**Trypanosoma cruzi Uncharacterized protein (Tc00.1047053510679.40) [Q4CYC6]**

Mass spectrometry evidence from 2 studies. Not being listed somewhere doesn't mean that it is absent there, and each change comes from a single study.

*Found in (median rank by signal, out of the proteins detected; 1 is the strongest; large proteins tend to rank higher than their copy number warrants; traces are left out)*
* cultured cells	no. 370 of 1900 (1 study)
* cultured cells	no. 440 of 1900 (1 study)
* epimastigotes	no. 1400 of 7500 (1 study)
* trypomastigotes	no. 1400 of 3400 (1 study)